**POLD1 (DNA polymerase delta catalytic subunit), Oryza sativa [Q9LRE6]**

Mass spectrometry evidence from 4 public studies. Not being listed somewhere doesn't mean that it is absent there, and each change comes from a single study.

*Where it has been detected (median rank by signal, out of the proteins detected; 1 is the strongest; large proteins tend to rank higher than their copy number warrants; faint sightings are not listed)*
leaf (Oryza sativa with Magnaporthe oryzae): #500 of 2300 (1 study)
cultured cells: #1300 of 1900 (1 study)
leaf: #2700 of 6200 (3 studies, 610 to 4800)
seed: #4100 of 6000 (1 study)